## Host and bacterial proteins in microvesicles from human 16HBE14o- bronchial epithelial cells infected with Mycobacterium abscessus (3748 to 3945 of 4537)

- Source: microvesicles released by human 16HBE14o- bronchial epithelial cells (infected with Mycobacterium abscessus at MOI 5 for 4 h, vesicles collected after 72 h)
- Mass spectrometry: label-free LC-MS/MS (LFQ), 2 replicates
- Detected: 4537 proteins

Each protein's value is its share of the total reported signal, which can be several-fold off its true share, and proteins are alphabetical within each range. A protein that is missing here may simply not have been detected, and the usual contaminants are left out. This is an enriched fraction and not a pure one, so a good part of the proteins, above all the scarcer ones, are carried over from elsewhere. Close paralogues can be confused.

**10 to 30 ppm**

| symbol | description | matched species | annotated in |
| --- | --- | --- | --- |
| AARS2 | Alanine--tRNA ligase, mitochondrial | Homo sapiens | mitochondrion |
| AARSD1 | Alanyl-tRNA editing protein Aarsd1 | Homo sapiens | cytoplasm |
| ABCC4 | ATP-binding cassette sub-family C member 4 | Homo sapiens | basolateral cell membrane and apical cell membrane |
| AGO2 | Protein argonaute-2 | Homo sapiens | cytoplasm and p-body |
| AGPAT5 | 1-acyl-sn-glycerol-3-phosphate acyltransferase epsilon | Homo sapiens | endoplasmic reticulum and nucleus |
| AIFM2 | Ferroptosis suppressor protein 1 | Homo sapiens | lipid droplet and cell membrane |
| AKT1 | RAC-alpha serine/threonine-protein kinase | Homo sapiens | cytoplasm and nucleus |
| ALYREF | THO complex subunit 4 | Homo sapiens | nucleus and cytoplasm |
| ARAF | Serine/threonine-protein kinase A-Raf | Homo sapiens |  |
| AURKA | Aurora kinase A | Homo sapiens | cytoplasm and cytoskeleton |
| BCAS2 | Pre-mRNA-splicing factor SPF27 | Homo sapiens | nucleus and nucleolus |
| BCS1L | Mitochondrial chaperone BCS1 | Homo sapiens | mitochondrion |
| BDH1 | D-beta-hydroxybutyrate dehydrogenase, mitochondrial | Homo sapiens | mitochondrion |
| BPNT2 | Golgi-resident adenosine 3',5'-bisphosphate 3'-phosphatase | Homo sapiens | Golgi |
| C12orf57 | Protein C10 | Homo sapiens | cytoplasm |
| CBFB | Core-binding factor subunit beta | Homo sapiens | nucleus |
| CD109 | CD109 antigen | Homo sapiens | cell membrane |
| CDC5L | Cell division cycle 5-like protein | Homo sapiens | nucleus and cytoplasm |
| CHD4 | Chromodomain-helicase-DNA-binding protein 4 | Homo sapiens | nucleus and cytoplasm |
| CLIP1 | CAP-Gly domain-containing linker protein 1 | Homo sapiens | cytoplasm and cytoskeleton |
| CLPX | ATP-dependent clpX-like chaperone, mitochondrial | Homo sapiens | mitochondrion |
| CNPY3 | Protein canopy homolog 3 | Homo sapiens | endoplasmic reticulum |
| COG2 | Conserved oligomeric Golgi complex subunit 2 | Homo sapiens | Golgi |
| COL4A2 | Collagen alpha-2(IV) chain | Homo sapiens | secreted and extracellular space |
| COX20 | Cytochrome c oxidase assembly protein COX20, mitochondrial | Homo sapiens | mitochondrion |
| CSTF1 | Cleavage stimulation factor subunit 1 | Homo sapiens | nucleus |
| CTSA | Lysosomal protective protein | Homo sapiens | lysosome |
| CYP20A1 | Cytochrome P450 20A1 | Homo sapiens | membrane |
| CYP51A1 | Lanosterol 14-alpha demethylase | Homo sapiens | endoplasmic reticulum and microsome membrane |
| DAP3 | Small ribosomal subunit protein mS29 | Homo sapiens | mitochondrion |
| DCP1A | mRNA-decapping enzyme 1A | Homo sapiens | cytoplasm and p-body |
| DDX60 | Probable ATP-dependent RNA helicase DDX60 | Homo sapiens | cytoplasm |
| DHODH | Dihydroorotate dehydrogenase (quinone), mitochondrial | Homo sapiens | mitochondrion |
| DIP2B | Disco-interacting protein 2 homolog B | Homo sapiens | cell projection and dendrite |
| DNAAF5 | Dynein axonemal assembly factor 5 | Homo sapiens | cytoplasm and dynein axonemal particle |
| DNAJC10 | DnaJ homolog subfamily C member 10 | Homo sapiens | endoplasmic reticulum |
| DNAJC11 | DnaJ homolog subfamily C member 11 | Homo sapiens | mitochondrion |
| ENAH | Protein enabled homolog | Homo sapiens | cytoplasm and cytoskeleton |
| ENSA | Alpha-endosulfine | Homo sapiens | cytoplasm |
| EPS15 | Epidermal growth factor receptor substrate 15 | Homo sapiens | cytoplasm and cell membrane |
| EPS15L1 | Epidermal growth factor receptor substrate 15-like 1 | Homo sapiens | cell membrane and nucleus |
| EXOC2 | Exocyst complex component 2 | Homo sapiens | midbody and midbody ring |
| FAM83H | Protein FAM83H | Homo sapiens | cytoplasm and cytoskeleton |
| FKBP5 | Peptidyl-prolyl cis-trans isomerase FKBP5 | Homo sapiens | cytoplasm and nucleus |
| FNDC3A | Fibronectin type-III domain-containing protein 3A | Homo sapiens | Golgi |
| GAR1 | H/ACA ribonucleoprotein complex subunit 1 | Homo sapiens | nucleus and nucleolus |
| GID8 | Glucose-induced degradation protein 8 homolog | Homo sapiens | cytoplasm and nucleus |
| GNAI1 | Guanine nucleotide-binding protein G(i) subunit alpha-1 | Homo sapiens | nucleus and cytoplasm |
| GOSR2 | Golgi SNAP receptor complex member 2 | Homo sapiens | Golgi and endoplasmic reticulum |
| GPAT3 | Glycerol-3-phosphate acyltransferase 3 | Homo sapiens | endoplasmic reticulum |
| GPX1 | Glutathione peroxidase 1 | Homo sapiens | cytoplasm and mitochondrion |
| H1-1 | Histone H1.1 | Homo sapiens | nucleus and chromosome |
| HAUS4 | HAUS augmin-like complex subunit 4 | Homo sapiens | cytoplasm and cytoskeleton |
| HELZ2 | 3'-5' exoribonuclease HELZ2 | Homo sapiens | cytoplasm |
| HIGD2A | HIG1 domain family member 2A, mitochondrial | Homo sapiens | mitochondrion |
| hisB | Imidazoleglycerol-phosphate dehydratase | Mycobacteroides abscessus |  |
| HMGCL | Hydroxymethylglutaryl-CoA lyase, mitochondrial | Homo sapiens | mitochondrion and peroxisome |
| HNRNPLL | Heterogeneous nuclear ribonucleoprotein L-like | Homo sapiens |  |
| HSPA14 | Heat shock 70 kDa protein 14 | Homo sapiens | cytoplasm and cytosol |
| HSPA4L | Heat shock 70 kDa protein 4L | Homo sapiens | cytoplasm and nucleus |
| IFIT5 | Interferon-induced protein with tetratricopeptide repeats 5 | Homo sapiens | cell projection and ruffle membrane |
| IK | Protein Red | Homo sapiens | nucleus and nucleoplasm |
| ITPRID2 | Protein ITPRID2 | Homo sapiens | cytoplasm |
| JAGN1 | Protein jagunal homolog 1 | Homo sapiens | endoplasmic reticulum |
| KDM1A | Lysine-specific histone demethylase 1A | Homo sapiens | nucleus and chromosome |
| KDM3B | Lysine-specific demethylase 3B | Homo sapiens | nucleus |
| KDSR | 3-ketodihydrosphingosine reductase | Homo sapiens | endoplasmic reticulum |
| KGD4 | Alpha-ketoglutarate dehydrogenase component 4 | Homo sapiens | mitochondrion |
| KIF2A | Kinesin-like protein KIF2A | Homo sapiens | cytoplasm and cytoskeleton |
| KIF3A | Kinesin-like protein KIF3A | Homo sapiens | cytoplasm and cytoskeleton |
| LARP7 | La-related protein 7 | Homo sapiens | nucleus and nucleoplasm |
| ligA | DNA ligase | Mycobacteroides abscessus |  |
| LLGL1 | Lethal(2) giant larvae protein homolog 1 | Homo sapiens | early endosome membrane and Golgi |
| LRRC1 | Leucine-rich repeat-containing protein 1 | Homo sapiens | cytoplasm and membrane |
| LSS | Lanosterol synthase | Homo sapiens | endoplasmic reticulum |
| MAB_0068 | Transcriptional regulator, GntR family | Mycobacteroides abscessus |  |
| MAB_0207c | Probable quinone oxidoreductase | Mycobacteroides abscessus |  |
| MAB_0299 | Amidohydrolase (Aminocarboxymuconate-semialdehyde decarboxylase) | Mycobacteroides abscessus |  |
| MAB_0349c | Hydrolase, alpha/beta fold | Mycobacteroides abscessus |  |
| MAB_0364c | ATPase, BadF/BadG/BcrA/BcrD type | Mycobacteroides abscessus |  |
| MAB_0505c | Glycosyl transferase | Mycobacteroides abscessus |  |
| MAB_0507 | Diacylglycerol O-acyltransferase | Mycobacteroides abscessus |  |
| MAB_0859 | Polyketide cyclase/dehydrase and lipid transport | Mycobacteroides abscessus |  |
| MAB_0937c | Membrane protein, MmpL family | Mycobacteroides abscessus |  |
| MAB_1072c | Pobable propionyl-CoA carboxylase beta subunit AccD2 | Mycobacteroides abscessus |  |
| MAB_1093c | cysteine desulfurase | Mycobacteroides abscessus |  |
| MAB_1295c | Probable O-methyltransferase OMT | Mycobacteroides abscessus |  |
| MAB_1444 | L-threonylcarbamoyladenylate synthase | Mycobacteroides abscessus |  |
| MAB_1578c | Hypothetical transcriptional regulator, TetR | Mycobacteroides abscessus |  |
| MAB_1616 | Secreted protein | Mycobacteroides abscessus |  |
| MAB_2345 | DUF4352 domain-containing protein | Mycobacteroides abscessus |  |
| MAB_2492 | assimilatory sulfite reductase (NADPH) | Mycobacteroides abscessus |  |
| MAB_2764c | Transcriptional regulator, LysR family | Mycobacteroides abscessus |  |
| MAB_2808c | Riboflavin biosynthesis protein RibD | Mycobacteroides abscessus |  |
| MAB_2833 | Probable beta-lactamase | Mycobacteroides abscessus |  |
| MAB_2873c | Metallo-beta-lactamase domain-containing protein | Mycobacteroides abscessus |  |
| MAB_2975c | AFG1-like ATPase | Mycobacteroides abscessus |  |
| MAB_3279c | Phosphatase/kinase | Mycobacteroides abscessus |  |
| MAB_3343 | ACT domain-containing protein | Mycobacteroides abscessus |  |
| MAB_3348 | Protease | Mycobacteroides abscessus |  |
| MAB_3365 | 1,4-alpha-glucan-branching protein | Mycobacteroides abscessus |  |
| MAB_3491 | ATP-dependent Clp protease | Mycobacteroides abscessus |  |
| MAB_3540c | Probable two component sensor kinase | Mycobacteroides abscessus |  |
| MAB_3559c | HTH cro/C1-type domain-containing protein | Mycobacteroides abscessus |  |
| MAB_3831c | Glycosyltransferase | Mycobacteroides abscessus |  |
| MAB_4010c | Diacylglycerol kinase catalytic domain protein | Mycobacteroides abscessus |  |
| MAB_4136c | Aldehyde dehydrogenase | Mycobacteroides abscessus |  |
| MAB_4167 | ChsH2 C-terminal OB-fold domain-containing protein | Mycobacteroides abscessus |  |
| MAB_4307 | Possible arylsulfatase AtsA | Mycobacteroides abscessus |  |
| MAB_4650c | Pyruvate carboxyltransferase | Mycobacteroides abscessus |  |
| MAB_4746 | Membrane protein, MmpL | Mycobacteroides abscessus |  |
| MAB_4762 | ABC-2 type transporter transmembrane domain-containing protein | Mycobacteroides abscessus |  |
| MAB_4782 | Rv2525c-like glycoside hydrolase-like domain-containing protein | Mycobacteroides abscessus |  |
| MAB_4942 | N-acetylmuramoyl-L-alanine amidase CwlM | Mycobacteroides abscessus |  |
| MAD2L1 | Mitotic spindle assembly checkpoint protein MAD2A | Homo sapiens | nucleus and chromosome |
| MAP7 | Ensconsin | Homo sapiens | cytoplasm and perinuclear region |
| MCCC1 | Methylcrotonoyl-CoA carboxylase subunit alpha, mitochondrial | Homo sapiens | mitochondrion |
| MCU | Calcium uniporter protein, mitochondrial | Homo sapiens | mitochondrion |
| MISP | Mitotic interactor and substrate of PLK1 | Homo sapiens | cell junction and focal adhesion |
| MME | Neprilysin | Homo sapiens | cell membrane |
| MON2 | Protein MON2 homolog | Homo sapiens | early endosome membrane |
| MRPL15 | Large ribosomal subunit protein uL15m | Homo sapiens | mitochondrion |
| MRPL19 | Large ribosomal subunit protein bL19m | Homo sapiens | mitochondrion |
| MRPL37 | Large ribosomal subunit protein mL37 | Homo sapiens | mitochondrion |
| MRPS11 | Small ribosomal subunit protein uS11m | Homo sapiens | mitochondrion |
| MRPS2 | Small ribosomal subunit protein uS2m | Homo sapiens | mitochondrion |
| MTOR | Serine/threonine-protein kinase mTOR | Homo sapiens | lysosome and endoplasmic reticulum |
| murI | Glutamate racemase | Mycobacteroides abscessus |  |
| MYO9B | Unconventional myosin-IXb | Homo sapiens | cytoplasm and cell cortex |
| NCAPG2 | Condensin-2 complex subunit G2 | Homo sapiens | nucleus |
| NDUFA11 | NADH dehydrogenase [ubiquinone] 1 alpha subcomplex subunit 11 | Homo sapiens | mitochondrion |
| NDUFS6 | NADH dehydrogenase [ubiquinone] iron-sulfur protein 6, mitochondrial | Homo sapiens | mitochondrion |
| NDUFS7 | NADH dehydrogenase [ubiquinone] iron-sulfur protein 7, mitochondrial | Homo sapiens | mitochondrion |
| NEDD4 | E3 ubiquitin-protein ligase NEDD4 | Homo sapiens | cytoplasm and nucleus |
| NELFB | Negative elongation factor B | Homo sapiens | nucleus |
| NFS1 | Cysteine desulfurase | Homo sapiens | mitochondrion and cytoplasm |
| NFU1 | NFU1 iron-sulfur cluster scaffold homolog, mitochondrial | Homo sapiens | mitochondrion and cytoplasm |
| NHP2 | H/ACA ribonucleoprotein complex subunit 2 | Homo sapiens | nucleus and nucleolus |
| NIPSNAP2 | Protein NipSnap homolog 2 | Homo sapiens | mitochondrion |
| NOB1 | RNA-binding protein NOB1 | Homo sapiens | nucleus |
| NT5DC1 | 5'-nucleotidase domain-containing protein 1 | Homo sapiens |  |
| NUDCD2 | NudC domain-containing protein 2 | Homo sapiens | chromosome and centromere |
| NUP153 | Nuclear pore complex protein Nup153 | Homo sapiens | nucleus and nuclear pore complex |
| NUP188 | Nucleoporin NUP188 | Homo sapiens | nucleus and nuclear pore complex |
| OSBPL9 | Oxysterol-binding protein-related protein 9 | Homo sapiens | late endosome membrane and Golgi |
| OVCA2 | Esterase OVCA2 | Homo sapiens |  |
| OXA1L | Mitochondrial inner membrane protein OXA1L | Homo sapiens | mitochondrion |
| PAK4 | Serine/threonine-protein kinase PAK 4 | Homo sapiens | cytoplasm |
| PELP1 | Proline-, glutamic acid- and leucine-rich protein 1 | Homo sapiens | nucleus and nucleolus |
| PHF6 | PHD finger protein 6 | Homo sapiens | nucleus and nucleolus |
| PHLDB2 | Pleckstrin homology-like domain family B member 2 | Homo sapiens | cytoplasm and cell cortex |
| PI4KA/PI4KAP2 | Phosphatidylinositol 4-kinase alpha | Homo sapiens | cytoplasm and cell membrane |
| POLR2C | DNA-directed RNA polymerase II subunit RPB3 | Homo sapiens | nucleus |
| POP1 | Ribonucleases P/MRP protein subunit POP1 | Homo sapiens | nucleus and nucleolus |
| PPM1B | Protein phosphatase 1B | Homo sapiens | cytoplasm and cytosol |
| PRXL2A | Peroxiredoxin-like 2A | Homo sapiens | cytoplasm and secreted |
| PSTPIP2 | Proline-serine-threonine phosphatase-interacting protein 2 | Homo sapiens | cytoplasm and membrane |
| PTPN6 | Tyrosine-protein phosphatase non-receptor type 6 | Homo sapiens | cytoplasm and nucleus |
| RANBP10 | Ran-binding protein 10 | Homo sapiens | cytoplasm and cytosol |
| RHOT2 | Mitochondrial Rho GTPase 2 | Homo sapiens | mitochondrion |
| RPAP3 | RNA polymerase II-associated protein 3 | Homo sapiens |  |
| RRP12 | RRP12-like protein | Homo sapiens | nucleus and nucleolus |
| SART1 | U4/U6.U5 tri-snRNP-associated protein 1 | Homo sapiens | nucleus |
| SCO1 | Protein SCO1 homolog, mitochondrial | Homo sapiens | mitochondrion |
| SEC24A | Protein transport protein Sec24A | Homo sapiens | cytoplasmic vesicle and copii-coated vesicle membrane |
| SLC25A12 | Electrogenic aspartate/glutamate antiporter SLC25A12, mitochondrial | Homo sapiens | mitochondrion |
| SLC35E1 | Solute carrier family 35 member E1 | Homo sapiens | membrane |
| SLC39A11 | Zinc transporter ZIP11 | Homo sapiens | cell membrane and nucleus |
| SMC3 | Structural maintenance of chromosomes protein 3 | Homo sapiens | nucleus and chromosome |
| SON | Protein SON | Homo sapiens | nucleus |
| SRR | Serine racemase | Homo sapiens |  |
| SSU72 | RNA polymerase II subunit A C-terminal domain phosphatase SSU72 | Homo sapiens | nucleus and cytoplasm |
| STUB1 | E3 ubiquitin-protein ligase CHIP | Homo sapiens | cytoplasm and nucleus |
| SUMF2 | Inactive C-alpha-formylglycine-generating enzyme 2 | Homo sapiens | endoplasmic reticulum |
| TBC1D24 | TBC1 domain family member 24 | Homo sapiens | cell membrane and cytoplasm |
| TFCP2 | Alpha-globin transcription factor CP2 | Homo sapiens | nucleus |
| TGFBI | Transforming growth factor-beta-induced protein ig-h3 | Homo sapiens | secreted and extracellular space |
| TNPO3 | Transportin-3 | Homo sapiens | nucleus and cytoplasm |
| TOMM5 | Mitochondrial import receptor subunit TOM5 homolog | Homo sapiens | mitochondrion |
| TOMM70 | Mitochondrial import receptor subunit TOM70 | Homo sapiens | mitochondrion |
| TPMT | Thiopurine S-methyltransferase | Homo sapiens | cytoplasm |
| TRAPPC2L | Trafficking protein particle complex subunit 2-like protein | Homo sapiens | cytoplasm and perinuclear region |
| TSPAN6 | Tetraspanin-6 | Homo sapiens | membrane |
| UBAP2 | Ubiquitin-associated protein 2 | Homo sapiens | nucleus and chromosome |
| UBE3A | Ubiquitin-protein ligase E3A | Homo sapiens | cytoplasm and nucleus |
| UBXN7 | UBX domain-containing protein 7 | Homo sapiens | nucleus |
| UHRF1 | E3 ubiquitin-protein ligase UHRF1 | Homo sapiens | nucleus |
| VPS36 | Vacuolar protein-sorting-associated protein 36 | Homo sapiens | cytoplasm and endosome |
| WASHC5 | WASH complex subunit 5 | Homo sapiens | cytoplasm and cytosol |
| WDR75 | WD repeat-containing protein 75 | Homo sapiens | nucleus and nucleolus |
| WDR82 | WD repeat-containing protein 82 | Homo sapiens | nucleus and chromosome |
| XAB2 | Pre-mRNA-splicing factor SYF1 | Homo sapiens | nucleus |
| XPO4 | Exportin-4 | Homo sapiens | cytoplasm and nucleus |
| YIF1A | Protein YIF1A | Homo sapiens | endoplasmic reticulum and Golgi |
| ZC3H18 | Zinc finger CCCH domain-containing protein 18 | Homo sapiens | nucleus |
| ZNF622 | Cytoplasmic 60S subunit biogenesis factor ZNF622 | Homo sapiens | cytoplasm and nucleus |
| ZPR1 | Zinc finger protein ZPR1 | Homo sapiens | nucleus and nucleolus |
| ZW10 | Centromere/kinetochore protein zw10 homolog | Homo sapiens | cytoplasm and endoplasmic reticulum |